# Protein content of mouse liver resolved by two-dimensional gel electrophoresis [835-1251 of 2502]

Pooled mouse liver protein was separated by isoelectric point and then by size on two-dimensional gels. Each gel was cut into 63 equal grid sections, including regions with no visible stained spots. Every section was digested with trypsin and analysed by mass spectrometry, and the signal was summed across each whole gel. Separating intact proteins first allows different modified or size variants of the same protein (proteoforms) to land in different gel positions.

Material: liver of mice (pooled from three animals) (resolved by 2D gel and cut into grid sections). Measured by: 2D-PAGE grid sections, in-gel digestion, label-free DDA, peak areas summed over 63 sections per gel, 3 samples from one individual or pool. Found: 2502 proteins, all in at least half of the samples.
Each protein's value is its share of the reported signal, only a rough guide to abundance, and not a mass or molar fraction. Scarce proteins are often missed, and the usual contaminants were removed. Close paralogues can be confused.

gene name	abundance (ppm)	detected in
Btf3	55	3/3
Ces2a	55	3/3
Clint1	55	3/3
Samm50	54	3/3
Ppm1a	54	3/3
Sri	54	3/3
Dusp3	54	3/3
Gaa	54	3/3
Gimap4	54	2/3
Bola1	54	3/3
Septin2	54	3/3
Psmb10	54	3/3
Sult2a8	54	3/3
Ehd3	54	3/3
Eif1b	53	3/3
Acad10	53	3/3
Snap23	52	3/3
Rps29	52	3/3
Tktl2	52	3/3
Pgd	52	3/3
Macrod1	52	3/3
Cryl1	51	3/3
Pdcd6ip	51	3/3
Ndufc2	51	3/3
Rps19	51	3/3
Auh	51	3/3
Usp14	51	3/3
Htra2	50	3/3
Elob	50	3/3
Rab6a	50	3/3
1700009N14Rik	50	3/3
Capns1	50	3/3
Bpgm	50	3/3
Rab2b	50	3/3
Car1	50	3/3
Decr2	50	3/3
Ndufab1	49	3/3
Efhd1	49	3/3
Ubqln1	49	3/3
Pdcd6	49	3/3
Magoh	49	3/3
Pck1	49	3/3
Ubxn1	49	3/3
Plec	48	3/3
Cdv3	48	3/3
Ptges2	48	3/3
Dst	48	3/3
Hnrnpa3	48	3/3
Szt2	48	3/3
Serpina3k	48	3/3
Prph	48	3/3
Rbbp9	47	3/3
Sh3bgrl	47	3/3
Rpl22	47	3/3
Pafah1b2	47	3/3
Gda	47	3/3
Hspb8	47	3/3
Lamtor1	47	3/3
Acat3	47	3/3
Cpa1	47	3/3
Txn2	46	3/3
Fkbp2	46	3/3
Hao1	46	3/3
Cbx1	46	3/3
Ndufv3	46	3/3
Sephs1	45	3/3
Fbl	45	3/3
Umps	45	3/3
Stoml2	45	3/3
Pabpc6	44	3/3
Ndufa6	44	3/3
Ccl21b	44	3/3
Caprin1	44	3/3
Eci1	44	3/3
Tgm2	44	3/3
Rab9a	44	3/3
Cisd1	44	3/3
Tbca	43	3/3
Fam136a	43	3/3
Ces1e	43	3/3
Psmb5	43	3/3
Lman1	43	3/3
Msn	43	3/3
Srsf1	43	3/3
Vps29	43	3/3
Mri1	43	3/3
Igkv5-39	42	3/3
Etnppl	42	3/3
Cfl2	42	3/3
Dglucy	42	3/3
Nat2	41	3/3
Ywhaq	41	3/3
Serpinb1b	41	3/3
Eif3h	41	3/3
Xrra1	41	3/3
Clu	41	3/3
Gapdhs	41	3/3
Taco1	41	3/3
Blvra	41	3/3
Clic4	41	3/3
Mecr	40	3/3
Gphn	40	3/3
Tln1	40	3/3
Cops8	40	3/3
Rps10	40	3/3
Kars1	40	3/3
Cyp2a5	40	3/3
Ndufb6	40	3/3
Rpl9	40	3/3
Smg1	40	3/3
Ndufaf2	40	3/3
Rps11	39	3/3
Ada	39	3/3
Rab1a	39	3/3
Mat2a	39	3/3
Coq3	39	3/3
Rpl10a	39	3/3
Prkar1a	39	3/3
Ndufa4	39	3/3
Rps21	39	3/3
Srr	39	3/3
Nqo1	39	3/3
Lactb	39	3/3
Dpysl2	38	3/3
Cela3b	38	3/3
Myg1	38	3/3
Pdk2	38	3/3
Stbd1	38	3/3
Sec13	38	3/3
Coa7	37	3/3
Orm1	37	3/3
Rab1b	37	3/3
Pcbd2	37	3/3
Cenpv	37	3/3
Mrpl12	37	3/3
Mrpl46	37	3/3
Naca	37	3/3
Mcee	37	3/3
Nt5c	37	3/3
Prss1l	37	2/3
Tuba4a	37	3/3
Nono	36	3/3
Ddi2	36	3/3
Aldoart2	36	2/3
Ufc1	36	3/3
Eif2s3x	36	3/3
Psmc1	36	3/3
Ddx5	36	3/3
Ggct	36	3/3
Lta4h	36	3/3
Rbp1	36	3/3
Scpep1	36	3/3
Rpl9-ps6	36	3/3
Hbb-b2	36	3/3
Dynll2	35	3/3
Ppm1b	35	3/3
Ppp1r7	35	3/3
Serpinf2	35	3/3
Acad11	35	3/3
Cbr4	34	3/3
Pmpca	34	3/3
Lum	34	3/3
Endog	34	3/3
Vwa8	33	3/3
Actr3b	33	3/3
Arpc4	33	3/3
Cyp2a4	33	3/3
Rpl26	33	3/3
H2ac20	33	3/3
Tpmt	33	3/3
Bcas2	33	3/3
Kyat1	33	3/3
Ehd1	32	3/3
Hax1	32	3/3
Eno2	32	2/3
Tbcb	32	3/3
Keg1	32	3/3
Bag3	32	3/3
Myl12a	32	3/3
Dnah17	32	3/3
Myl12b	32	2/3
Pls1	32	2/3
Rab11a	32	3/3
Coq6	32	3/3
Tollip	32	3/3
Rps24	32	3/3
Ruvbl2	32	3/3
Nudt12	32	3/3
Ifi35	31	3/3
Snx6	31	3/3
Hspb1	31	3/3
Cda	31	3/3
Fkbp1a	31	3/3
Eif3g	31	3/3
Gpi1	31	3/3
Fgb	31	3/3
Pdia2	31	3/3
Arcn1	31	3/3
Sfxn1	31	3/3
Csnk2a1	30	3/3
Rps5	30	3/3
Txndc17	30	3/3
Man2b2	30	3/3
S100a9	30	3/3
Ptgr2	30	3/3
Dnpep	30	3/3
Fau	30	3/3
Eef1a2	30	3/3
Apoc3	30	3/3
Gale	30	3/3
S100a10	30	3/3
Syne2	30	2/3
Sumo2	29	3/3
Hnrnpa1	29	3/3
Pgp	29	3/3
Mia2	29	3/3
Skic8	29	3/3
Ostf1	29	3/3
Pmm1	29	3/3
Atox1	29	3/3
Tfg	29	3/3
Ttn	29	3/3
Dpp7	28	3/3
Aars1	28	3/3
Sntb1	28	3/3
Sirt3	28	3/3
Pitpna	28	3/3
Orm2	28	3/3
Idh3g	28	3/3
Sult3a2	28	2/3
A1cf	28	3/3
Txnrd1	28	3/3
Amt	27	3/3
Igkv5-43	27	3/3
Eloc	27	3/3
Pfdn1	27	3/3
Rmdn3	27	3/3
Cdc123	27	3/3
Asah1	27	3/3
Rbp4	27	3/3
Mycbp	27	3/3
Prkcsh	27	3/3
Fdxr	27	3/3
Gsr	27	3/3
Ddx3x	27	3/3
Vps36	27	3/3
Nudt5	27	3/3
Acot13	27	3/3
Pitpnb	27	3/3
Acsm2	27	3/3
Cgn	27	3/3
Bid	27	3/3
Sptbn2	26	3/3
Trappc3	26	3/3
Lgals1	26	3/3
Cyp2e1	26	3/3
Rab9	26	3/3
Maob	26	3/3
Hprt1	26	3/3
Twf1	26	3/3
Ndufb9	26	3/3
Dguok	26	3/3
Eif1ax	26	3/3
Cryab	26	3/3
Pcmt1	26	3/3
Fubp1	26	3/3
Ptrh2	26	3/3
Srsf2	26	3/3
Arfgap2	26	3/3
Hexb	26	3/3
Eif4h	26	3/3
QNG1	26	3/3
Neb	26	3/3
Serpinb6c	25	3/3
Vps25	25	3/3
Acat2	25	3/3
Timm9	25	3/3
Asrgl1	25	3/3
Napb	25	3/3
Rps15	25	3/3
Tra2b	25	3/3
Cox6b1	25	3/3
Usp5	25	3/3
Ube2m	25	3/3
Irf3	25	3/3
Nfu1	25	3/3
Oplah	25	3/3
Eif4a3	25	3/3
Prdx6b	25	3/3
Dhfr	24	3/3
Pmvk	24	3/3
Eif4a3l2	24	3/3
Xirp2	24	2/3
Hmgcs1	24	3/3
Ola1	24	3/3
Dnaja2	24	3/3
Purb	24	3/3
Serpina6	24	3/3
Chmp2a	24	3/3
Ndufs5	23	3/3
Eif1ad3	23	3/3
Atp6v1b1	23	3/3
Rasl2-9	23	3/3
Rab5c	23	3/3
Rab6b	23	3/3
Uba1y	23	3/3
Lman2	23	3/3
Bsg	23	3/3
Pfdn2	23	3/3
Rpl38	23	3/3
Oxsm	23	3/3
Cops6	23	3/3
Rexo2	23	3/3
Eif1ad17	23	3/3
Cdkn2c	23	3/3
Cast	23	3/3
Mrpl39	23	3/3
Armc1	23	3/3
Srm	23	3/3
Nme1	22	3/3
Dtnb	22	2/3
Acsf3	22	3/3
Cacybp	22	3/3
D1Pas1	22	3/3
Ddx39b	22	3/3
Hnrnpu	22	3/3
Arf4	22	3/3
Nfs1	22	3/3
Atp5mg	22	3/3
Snap29	22	3/3
Yars1	22	3/3
Calu	22	3/3
Hnrnph2	22	3/3
Sqor	22	3/3
Serpina1a	22	3/3
Plbd1	22	3/3
Reep6	22	3/3
Sgta	21	3/3
Mttp	21	3/3
Q8VE95	21	3/3
Hmbs	21	3/3
Pdk1	21	3/3
Gpd1l	21	3/3
Pdhx	21	3/3
Sdf2l1	21	3/3
Acad12	21	3/3
Apmap	21	3/3
Dap	21	3/3
Sco1	21	3/3
Cops7a	21	3/3
Gorasp2	21	3/3
Akr1b8	21	3/3
Rps9	21	3/3
Timm44	21	3/3
Ces3b	21	3/3
Tagln2	21	3/3
Sugt1	21	3/3
Rab7	21	3/3
Mtdh	21	3/3
Cryzl1	21	3/3
Pacsin2	21	3/3
Itgb1	21	3/3
Septin6	21	3/3
Rab11b	20	3/3
Pdap1	20	3/3
Pvalb	20	3/3
Psmd4	20	3/3
Chil3	20	3/3
Uchl5	20	3/3
Timm50	20	3/3
Clpx	20	3/3
Ido2	20	3/3
Ndufaf3	20	3/3
Fggy	20	3/3
Rps13	20	3/3
Erlin2	20	3/3
Gmps	20	3/3
Naa10	20	3/3
Syncrip	20	3/3
Arf5	20	3/3
Akr1c18	19	2/3
Ighm	19	3/3
Synj2bp	19	3/3
Chordc1	19	3/3
Fis1	19	3/3
Otub1	19	3/3
Hmox2	19	3/3
Arpc3	19	3/3
Prkar2b	19	3/3
Nsdhl	19	3/3
Vps4b	19	3/3
Tpd52	19	3/3
Adprs	19	3/3
Tmed7	19	3/3
Mpc2	19	3/3
Pcyt1a	19	3/3
M6pr	19	3/3
Serhl	18	2/3
Prpf19	18	3/3
Lipa	18	3/3
Prrc1	18	3/3
Pdcd5	18	3/3
Ndufa12	18	3/3
P01878	18	3/3
Gmfb	18	3/3
Eif3a	18	3/3
Clic1	18	3/3
Exosc4	18	3/3
Acbd5	18	3/3
Lgals3bp	18	3/3
Acsm3	18	3/3
Fhit	18	3/3
Rbbp7	18	3/3
Impdh2	18	3/3
Q8WUR0	18	3/3
Plg	18	3/3
Crkl	18	3/3